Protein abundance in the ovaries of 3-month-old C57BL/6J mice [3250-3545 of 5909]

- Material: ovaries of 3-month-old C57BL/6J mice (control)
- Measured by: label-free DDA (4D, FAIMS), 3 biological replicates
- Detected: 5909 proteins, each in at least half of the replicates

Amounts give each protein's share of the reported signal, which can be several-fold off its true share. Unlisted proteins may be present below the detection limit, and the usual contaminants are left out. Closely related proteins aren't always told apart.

3250. Map4k4 (Mitogen-activated protein kinase kinase kinase kinase 4) — 22 ppm
3251. Pik3r4 (Phosphoinositide 3-kinase regulatory subunit 4) — 22 ppm
3252. Sf3b4 (Splicing factor 3B subunit 4) — 22 ppm
3253. Gopc (Golgi-associated PDZ and coiled-coil motif-containing protein) — 22 ppm
3254. Dbr1 (Lariat debranching enzyme) — 22 ppm
3255. Cnp (2',3'-cyclic-nucleotide 3'-phosphodiesterase) — 22 ppm
3256. Rpl22l1 (Ribosomal protein eL22-like 1) — 22 ppm
3257. Kif5c (Kinesin heavy chain isoform 5C) — 22 ppm
3258. Stat5b (Signal transducer and activator of transcription 5B) — 22 ppm
3259. Dnah1 (Dynein axonemal heavy chain 1) — 22 ppm
3260. Dnaaf10 (Dynein axonemal assembly factor 10) — 22 ppm
3261. Ugt1a7 (UDP-glucuronosyltransferase 1A7) — 22 ppm
3262. Isy1 (Pre-mRNA-splicing factor ISY1 homolog) — 22 ppm
3263. Ptpn12 (Tyrosine-protein phosphatase non-receptor type 12) — 22 ppm
3264. H2-Q10 (H-2 class I histocompatibility antigen, Q10 alpha chain) — 22 ppm
3265. Ppil2 (RING-type E3 ubiquitin-protein ligase PPIL2) — 22 ppm
3266. Rbm47 (RNA-binding protein 47) — 22 ppm
3267. Alox15 (Polyunsaturated fatty acid lipoxygenase ALOX15) — 22 ppm
3268. Fads6 (Fatty acid desaturase 6) — 22 ppm
3269. Trappc6b (Trafficking protein particle complex subunit 6B) — 22 ppm
3270. Irag1 (Inositol 1,4,5-triphosphate receptor associated 1) — 22 ppm
3271. Tom1l2 (TOM1-like protein 2) — 22 ppm
3272. Lemd3 (Inner nuclear membrane protein Man1) — 22 ppm
3273. Exoc8 (Exocyst complex component 8) — 22 ppm
3274. Bak1 (Bcl-2 homologous antagonist/killer) — 22 ppm
3275. Zbtb8os (Protein archease) — 22 ppm
3276. Scamp3 (Secretory carrier-associated membrane protein 3) — 22 ppm
3277. Extl1 (Exostosin-like 1) — 22 ppm
3278. Pus1 (Pseudouridylate synthase 1 homolog) — 22 ppm
3279. Yif1b (Protein YIF1B) — 22 ppm
3280. Vps13a (Intermembrane lipid transfer protein VPS13A) — 22 ppm
3281. Smad4 (Mothers against decapentaplegic homolog 4) — 22 ppm
3282. Ercc1 (DNA excision repair protein ERCC-1) — 22 ppm
3283. Agfg2 (Arf-GAP domain and FG repeat-containing protein 2) — 22 ppm
3284. Plpp3 (Phospholipid phosphatase 3) — 22 ppm
3285. Arfgap3 (ADP-ribosylation factor GTPase-activating protein 3) — 22 ppm
3286. Sts (Steryl-sulfatase) — 22 ppm
3287. Abr (Active breakpoint cluster region-related protein) — 22 ppm
3288. Wapl (Wings apart-like protein homolog) — 22 ppm
3289. Septin5 (Septin-5) — 22 ppm
3290. Gpc1 (Glypican-1) — 22 ppm
3291. Dpyd (Dihydropyrimidine dehydrogenase [NADP(+)]) — 22 ppm
3292. Rrm2 (Ribonucleoside-diphosphate reductase subunit M2) — 22 ppm
3293. Aga (N(4)-(beta-N-acetylglucosaminyl)-L-asparaginase) — 22 ppm
3294. Lsp1 (Lymphocyte-specific protein 1) — 22 ppm
3295. Phf2 (Lysine-specific demethylase PHF2) — 22 ppm
3296. Arhgap10 (Rho GTPase-activating protein 10) — 22 ppm
3297. Get4 (Golgi to ER traffic protein 4 homolog) — 22 ppm
3298. Rbx1 (E3 ubiquitin-protein ligase RBX1) — 22 ppm
3299. Lsm12 (Protein LSM12) — 22 ppm
3300. Slc25a51 (Mitochondrial nicotinamide adenine dinucleotide transporter SLC25A51) — 22 ppm
3301. Arhgap18 (Rho GTPase-activating protein 18) — 22 ppm
3302. Dpf2 (Zinc finger protein ubi-d4) — 22 ppm
3303. Tax1bp1 (Tax1-binding protein 1 homolog) — 22 ppm
3304. Gtf3c5 (General transcription factor 3C polypeptide 5) — 21 ppm
3305. Letmd1 (LETM1 domain-containing protein 1) — 21 ppm
3306. Ago1 (Protein argonaute-1) — 21 ppm
3307. Pex19 (Peroxisomal biogenesis factor 19) — 21 ppm
3308. Rab8b (Ras-related protein Rab-8B) — 21 ppm
3309. Pdlim2 (PDZ and LIM domain protein 2) — 21 ppm
3310. Apaf1 (Apoptotic protease-activating factor 1) — 21 ppm
3311. Mboat7 (Membrane-bound acylglycerophosphatidylinositol O-acyltransferase MBOAT7) — 21 ppm
3312. Ppfia3 (Liprin-alpha-3) — 21 ppm
3313. Mocs1 (Molybdenum cofactor biosynthesis protein 1) — 21 ppm
3314. Trmt5 (tRNA (guanine(37)-N(1))-methyltransferase) — 21 ppm
3315. Glrx (Glutaredoxin-1) — 21 ppm
3316. Ahsa2 (Activator of 90 kDa heat shock protein ATPase homolog 2) — 21 ppm
3317. Ncald (Neurocalcin-delta) — 21 ppm
3318. Ncbp3 (Nuclear cap-binding protein subunit 3) — 21 ppm
3319. Nle1 (Notchless protein homolog 1) — 21 ppm
3320. Casp8 (Caspase-8) — 21 ppm
3321. Ptpn9 (Tyrosine-protein phosphatase non-receptor type 9) — 21 ppm
3322. Exoc5 (Exocyst complex component 5) — 21 ppm
3323. Naa35 (N-alpha-acetyltransferase 35, NatC auxiliary subunit) — 21 ppm
3324. Ube2h (Ubiquitin-conjugating enzyme E2 H) — 21 ppm
3325. Pold2 (DNA polymerase delta subunit 2) — 21 ppm
3326. Ncbp2 (Nuclear cap-binding protein subunit 2) — 21 ppm
3327. Stk39 (STE20/SPS1-related proline-alanine-rich protein kinase) — 21 ppm
3328. H2-Aa (H-2 class II histocompatibility antigen, A-U alpha chain) — 21 ppm
3329. Kank3 (KN motif and ankyrin repeat domain-containing protein 3) — 21 ppm
3330. Vps18 (Vacuolar protein sorting-associated protein 18 homolog) — 21 ppm
3331. Mrps34 (Small ribosomal subunit protein mS34) — 21 ppm
3332. Glipr2 (Golgi-associated plant pathogenesis-related protein 1) — 21 ppm
3333. Esam (Endothelial cell-selective adhesion molecule) — 21 ppm
3334. Vta1 (Vacuolar protein sorting-associated protein VTA1 homolog) — 21 ppm
3335. Ints9 (Integrator complex subunit 9) — 21 ppm
3336. Grsf1 (G-rich sequence factor 1) — 21 ppm
3337. Ptpra (Receptor-type tyrosine-protein phosphatase alpha) — 21 ppm
3338. Epb41 (Protein 4.1) — 21 ppm
3339. Pcyox1l (Prenylcysteine oxidase 1-like) — 21 ppm
3340. Isca2 (Iron-sulfur cluster assembly 2 homolog, mitochondrial) — 21 ppm
3341. Cebpz (CCAAT/enhancer-binding protein zeta) — 21 ppm
3342. Nudcd2 (NudC domain-containing protein 2) — 21 ppm
3343. Top3b (DNA topoisomerase 3-beta-1) — 21 ppm
3344. Arhgef6 (Rho guanine nucleotide exchange factor 6) — 21 ppm
3345. Akr1c13 (Aldo-keto reductase family 1 member C13) — 21 ppm
3346. Sco2 (Protein SCO2 homolog, mitochondrial) — 21 ppm
3347. Mrps17 (Small ribosomal subunit protein uS17m) — 21 ppm
3348. Snx4 (Sorting nexin-4) — 21 ppm
3349. Golga3 (Golgin subfamily A member 3) — 21 ppm
3350. Wdr33 (pre-mRNA 3' end processing protein WDR33) — 21 ppm
3351. Rasip1 (Ras-interacting protein 1) — 21 ppm
3352. Ftsj3 (pre-rRNA 2'-O-ribose RNA methyltransferase FTSJ3) — 21 ppm
3353. Gbp6 (Guanylate-binding protein 6) — 21 ppm
3354. Cd38 (ADP-ribosyl cyclase/cyclic ADP-ribose hydrolase 1) — 21 ppm
3355. Trappc4 (Trafficking protein particle complex subunit 4) — 21 ppm
3356. Brcc3 (Lys-63-specific deubiquitinase BRCC36) — 21 ppm
3357. Chmp2a (Charged multivesicular body protein 2a) — 21 ppm
3358. Tubgcp3 (Gamma-tubulin complex component 3) — 21 ppm
3359. Selenof (Selenoprotein F) — 21 ppm
3360. Ano10 (Anoctamin-10) — 20 ppm
3361. Ptgs1 (Prostaglandin G/H synthase 1) — 20 ppm
3362. Gclm (Glutamate--cysteine ligase regulatory subunit) — 20 ppm
3363. Rbm26 (RNA-binding protein 26) — 20 ppm
3364. Ctbs (Di-N-acetylchitobiase) — 20 ppm
3365. Acsl5 (Long-chain-fatty-acid--CoA ligase 5) — 20 ppm
3366. Polr2c (DNA-directed RNA polymerase II subunit RPB3) — 20 ppm
3367. Dnajb6 (DnaJ homolog subfamily B member 6) — 20 ppm
3368. Wdr26 (WD repeat-containing protein 26) — 20 ppm
3369. Nudt3 (Diphosphoinositol polyphosphate phosphohydrolase 1) — 20 ppm
3370. Usp15 (Ubiquitin carboxyl-terminal hydrolase 15) — 20 ppm
3371. Plcg2 (1-phosphatidylinositol 4,5-bisphosphate phosphodiesterase gamma-2) — 20 ppm
3372. Enpp3 (Ectonucleotide pyrophosphatase/phosphodiesterase family member 3) — 20 ppm
3373. Xpot (Exportin-T) — 20 ppm
3374. Poglut1 (Protein O-glucosyltransferase 1) — 20 ppm
3375. Shc1 (SHC-transforming protein 1) — 20 ppm
3376. Stbd1 (Starch-binding domain-containing protein 1) — 20 ppm
3377. Septin10 (Septin-10) — 20 ppm
3378. Cst3 (Cystatin-C) — 20 ppm
3379. Vrk3 (Serine/threonine-protein kinase VRK3) — 20 ppm
3380. Swi5 (DNA repair protein SWI5 homolog) — 20 ppm
3381. Maged1 (Melanoma-associated antigen D1) — 20 ppm
3382. Hspb8 (Heat shock protein beta-8) — 20 ppm
3383. Ube2r2 (Ubiquitin-conjugating enzyme E2 R2) — 20 ppm
3384. Chd8 (Chromodomain-helicase-DNA-binding protein 8) — 20 ppm
3385. Ints7 (Integrator complex subunit 7) — 20 ppm
3386. Mrps9 (Small ribosomal subunit protein uS9m) — 20 ppm
3387. Gbp7 (Guanylate-binding protein 7) — 20 ppm
3388. Bcs1l (Mitochondrial chaperone BCS1) — 20 ppm
3389. Nudt19 (Acyl-coenzyme A diphosphatase NUDT19) — 20 ppm
3390. Fgl2 (Fibroleukin) — 20 ppm
3391. Tomm22 (Mitochondrial import receptor subunit TOM22 homolog) — 20 ppm
3392. Mpdu1 (Mannose-P-dolichol utilization defect 1 protein) — 20 ppm
3393. Cog6 (Conserved oligomeric Golgi complex subunit 6) — 20 ppm
3394. Acyp2 (Acylphosphatase-2) — 20 ppm
3395. Chchd2 (Coiled-coil-helix-coiled-coil-helix domain-containing protein 2) — 20 ppm
3396. Tmem256 (Transmembrane protein 256) — 20 ppm
3397. Phyh (Phytanoyl-CoA dioxygenase, peroxisomal) — 20 ppm
3398. Ahctf1 (Protein ELYS) — 20 ppm
3399. Pcm1 (Pericentriolar material 1 protein) — 20 ppm
3400. Aplp2 (Amyloid beta precursor like protein 2) — 20 ppm
3401. Tkfc (Triokinase/FMN cyclase) — 20 ppm
3402. Sptlc1 (Serine palmitoyltransferase 1) — 20 ppm
3403. Galc (Galactocerebrosidase) — 20 ppm
3404. Nmnat3 (Nicotinamide/nicotinic acid mononucleotide adenylyltransferase 3) — 20 ppm
3405. Epb41l3 (Band 4.1-like protein 3) — 20 ppm
3406. Pex1 (Peroxisomal ATPase PEX1) — 20 ppm
3407. Coq5 (2-methoxy-6-polyprenyl-1,4-benzoquinol methylase, mitochondrial) — 20 ppm
3408. Marcksl1 (MARCKS-related protein) — 20 ppm
3409. Vps25 (Vacuolar protein-sorting-associated protein 25) — 20 ppm
3410. Ppie (Peptidyl-prolyl cis-trans isomerase E) — 20 ppm
3411. Aup1 (Lipid droplet-regulating VLDL assembly factor AUP1) — 20 ppm
3412. Saraf (Store-operated calcium entry-associated regulatory factor) — 20 ppm
3413. Apoc1 (Apolipoprotein C-I) — 20 ppm
3414. Dnaja4 (DnaJ homolog subfamily A member 4) — 20 ppm
3415. Larp4 (La-related protein 4) — 20 ppm
3416. Ipo11 (Importin-11) — 20 ppm
3417. Irf2bpl (Probable E3 ubiquitin-protein ligase IRF2BPL) — 20 ppm
3418. Htra1 (Serine protease HTRA1) — 20 ppm
3419. Rpp30 (Ribonuclease P protein subunit p30) — 20 ppm
3420. Gas6 (Growth arrest-specific protein 6) — 20 ppm
3421. Vps51 (Vacuolar protein sorting-associated protein 51 homolog) — 20 ppm
3422. Tsr2 (Pre-rRNA-processing protein TSR2 homolog) — 20 ppm
3423. Casp1 (Caspase-1) — 20 ppm
3424. Mapre2 (Microtubule-associated protein RP/EB family member 2) — 20 ppm
3425. Npm3 (Nucleoplasmin-3) — 20 ppm
3426. Emc7 (Endoplasmic reticulum membrane protein complex subunit 7) — 20 ppm
3427. Fam114a2 (Protein FAM114A2) — 19 ppm
3428. Pde12 (2',5'-phosphodiesterase 12) — 19 ppm
3429. Ankrd13a (Ankyrin repeat domain-containing protein 13A) — 19 ppm
3430. Mrpl39 (Large ribosomal subunit protein mL39) — 19 ppm
3431. Babam1 (BRISC and BRCA1-A complex member 1) — 19 ppm
3432. Adcy9 (Adenylate cyclase type 9) — 19 ppm
3433. Sh3bp1 (SH3 domain-binding protein 1) — 19 ppm
3434. Supv3l1 (ATP-dependent RNA helicase SUPV3L1, mitochondrial) — 19 ppm
3435. Deptor (DEP domain-containing mTOR-interacting protein) — 19 ppm
3436. Lig1 (DNA ligase 1) — 19 ppm
3437. Art4 (Ecto-ADP-ribosyltransferase 4) — 19 ppm
3438. Exoc7 (Exocyst complex component 7) — 19 ppm
3439. Sil1 (Nucleotide exchange factor SIL1) — 19 ppm
3440. Septin4 (Septin-4) — 19 ppm
3441. Nmi (N-myc-interactor) — 19 ppm
3442. Afg3l1 (Mitochondrial inner membrane m-AAA protease component AFG3L1) — 19 ppm
3443. Msrb3 (Methionine-R-sulfoxide reductase B3, mitochondrial) — 19 ppm
3444. Mpeg1 (Macrophage-expressed gene 1 protein) — 19 ppm
3445. Chkb (Choline/ethanolamine kinase) — 19 ppm
3446. Dhodh (Dihydroorotate dehydrogenase (quinone), mitochondrial) — 19 ppm
3447. Hpf1 (Histone PARylation factor 1) — 19 ppm
3448. Os9 (Protein OS-9) — 19 ppm
3449. L2hgdh (L-2-hydroxyglutarate dehydrogenase, mitochondrial) — 19 ppm
3450. Rimoc1 (RAB7A-interacting MON1-CCZ1 complex subunit 1) — 19 ppm
3451. Mbd3 (Methyl-CpG-binding domain protein 3) — 19 ppm
3452. Mad2l1 (Mitotic spindle assembly checkpoint protein MAD2A) — 19 ppm
3453. Atp1a3 (Sodium/potassium-transporting ATPase subunit alpha-3) — 19 ppm
3454. Tmem35a (Novel acetylcholine receptor chaperone) — 19 ppm
3455. Ptprc (Receptor-type tyrosine-protein phosphatase C) — 19 ppm
3456. Tpst1 (Protein-tyrosine sulfotransferase 1) — 19 ppm
3457. Dcun1d1 (DCN1-like protein 1) — 19 ppm
3458. Ubr2 (E3 ubiquitin-protein ligase UBR2) — 19 ppm
3459. Afap1l2 (Actin filament-associated protein 1-like 2) — 19 ppm
3460. Prcp (Lysosomal Pro-X carboxypeptidase) — 19 ppm
3461. Baiap2 (BAR/IMD domain-containing adapter protein 2) — 19 ppm
3462. Exosc7 (Exosome complex exonuclease RRP42) — 19 ppm
3463. Atp5mg (ATP synthase F(0) complex subunit g, mitochondrial) — 19 ppm
3464. Ercc2 (General transcription and DNA repair factor IIH helicase subunit XPD) — 19 ppm
3465. Tmem11 (Transmembrane protein 11, mitochondrial) — 19 ppm
3466. Ddx50 (ATP-dependent RNA helicase DDX50) — 19 ppm
3467. Coq6 (Ubiquinone biosynthesis monooxygenase COQ6, mitochondrial) — 19 ppm
3468. Lrrn4 (Leucine-rich repeat neuronal protein 4) — 19 ppm
3469. Vrk1 (Serine/threonine-protein kinase VRK1) — 19 ppm
3470. Dpp4 (Dipeptidyl peptidase 4) — 19 ppm
3471. Cwf19l1 (CWF19-like protein 1) — 19 ppm
3472. H3-3a (Histone H3.3) — 19 ppm, detected in 2 of 3
3473. Nf1 (Neurofibromin) — 19 ppm
3474. Odf2 (Outer dense fiber protein 2) — 19 ppm
3475. Dynll2 (Dynein light chain 2, cytoplasmic) — 19 ppm
3476. Cd82 (CD82 antigen) — 19 ppm
3477. Osbpl11 (Oxysterol-binding protein-related protein 11) — 19 ppm
3478. Snap29 (Synaptosomal-associated protein 29) — 19 ppm
3479. Col5a1 (Collagen alpha-1(V) chain) — 19 ppm
3480. Polb (DNA polymerase beta) — 19 ppm
3481. Pla2g4c (Cytosolic phospholipase A2 gamma) — 19 ppm
3482. Dhrs11 (Dehydrogenase/reductase SDR family member 11) — 19 ppm
3483. Pikfyve (1-phosphatidylinositol 3-phosphate 5-kinase) — 19 ppm
3484. Usp24 (Ubiquitin carboxyl-terminal hydrolase 24) — 19 ppm
3485. Mtnd1 (NADH-ubiquinone oxidoreductase chain 1) — 19 ppm
3486. Akap1 (A-kinase anchor protein 1, mitochondrial) — 19 ppm
3487. Vps16 (Vacuolar protein sorting-associated protein 16 homolog) — 19 ppm
3488. Ank1 (Ankyrin-1) — 19 ppm
3489. Nelfcd (Negative elongation factor D) — 19 ppm
3490. Atxn2 (Ataxin-2) — 19 ppm
3491. Alg5 (Dolichyl-phosphate beta-glucosyltransferase) — 19 ppm
3492. Abhd11 (sn-1-specific diacylglycerol lipase ABHD11) — 19 ppm
3493. Etv6 (Transcription factor ETV6) — 18 ppm
3494. Ppil3 (Peptidyl-prolyl cis-trans isomerase-like 3) — 18 ppm
3495. Chmp1a (Charged multivesicular body protein 1a) — 18 ppm
3496. Lrrfip2 (Leucine-rich repeat flightless-interacting protein 2) — 18 ppm
3497. Rnaseh2a (Ribonuclease H2 subunit A) — 18 ppm
3498. Bcas3 (BCAS3 microtubule associated cell migration factor) — 18 ppm
3499. Zmiz1 (Zinc finger MIZ domain-containing protein 1) — 18 ppm
3500. Fxn (Frataxin, mitochondrial) — 18 ppm
3501. Fam114a1 (Protein Noxp20) — 18 ppm
3502. Jam3 (Junctional adhesion molecule C) — 18 ppm
3503. Tra2a (Transformer-2 protein homolog alpha) — 18 ppm
3504. Ap1s1 (AP-1 complex subunit sigma-1A) — 18 ppm
3505. Abcd1 (ATP-binding cassette sub-family D member 1) — 18 ppm
3506. Utp15 (U3 small nucleolar RNA-associated protein 15 homolog) — 18 ppm
3507. Dnajb1 (DnaJ homolog subfamily B member 1) — 18 ppm
3508. Ythdf1 (YTH domain-containing family protein 1) — 18 ppm
3509. Clec3b (Tetranectin) — 18 ppm
3510. Morf4l1 (Mortality factor 4-like protein 1) — 18 ppm
3511. Prkcb (Protein kinase C beta type) — 18 ppm
3512. Iqsec1 (IQ motif and SEC7 domain-containing protein 1) — 18 ppm
3513. Tprkb (EKC/KEOPS complex subunit Tprkb) — 18 ppm
3514. Wtap (Pre-mRNA-splicing regulator WTAP) — 18 ppm
3515. Cd44 (CD44 antigen) — 18 ppm
3516. Abcf3 (ATP-binding cassette sub-family F member 3) — 18 ppm
3517. Yif1a (Protein YIF1A) — 18 ppm
3518. Impact (Protein IMPACT) — 18 ppm
3519. Nradd (Death domain-containing membrane protein NRADD) — 18 ppm
3520. Adissp (Adipose-secreted signaling protein) — 18 ppm
3521. Pdgfrb (Platelet-derived growth factor receptor beta) — 18 ppm
3522. Tgfbr3 (Transforming growth factor beta receptor type 3) — 18 ppm
3523. Rabl6 (Rab-like protein 6) — 18 ppm
3524. Stk4 (Serine/threonine-protein kinase 4) — 18 ppm
3525. Parvb (Beta-parvin) — 18 ppm
3526. Dcxr (L-xylulose reductase) — 18 ppm
3527. Stx7 (Syntaxin-7) — 18 ppm
3528. Gla (Alpha-galactosidase A) — 18 ppm
3529. Mtmr3 (Phosphatidylinositol-3,5-bisphosphate 3-phosphatase MTMR3) — 18 ppm
3530. Qrich1 (Transcriptional regulator QRICH1) — 18 ppm
3531. Eny2 (Transcription and mRNA export factor ENY2) — 18 ppm
3532. Sh3kbp1 (SH3 domain-containing kinase-binding protein 1) — 18 ppm
3533. Mrpl41 (Large ribosomal subunit protein mL41) — 18 ppm
3534. Otud6b (Deubiquitinase OTUD6B) — 18 ppm
3535. Pip4k2a (Phosphatidylinositol 5-phosphate 4-kinase type-2 alpha) — 18 ppm
3536. Rab24 (Ras-related protein Rab-24) — 18 ppm
3537. Pum3 (Pumilio homolog 3) — 18 ppm
3538. Fam91a1 (Protein FAM91A1) — 18 ppm
3539. Ahcyl2 (Putative adenosylhomocysteinase 3) — 18 ppm
3540. Stambp (STAM-binding protein) — 18 ppm
3541. Ephb4 (Ephrin type-B receptor 4) — 18 ppm
3542. Tbce (Tubulin-specific chaperone E) — 18 ppm
3543. Vps41 (Vacuolar protein sorting-associated protein 41 homolog) — 18 ppm
3544. Rab13 (Ras-related protein Rab-13) — 18 ppm
3545. B3glct (Beta-1,3-glucosyltransferase) — 18 ppm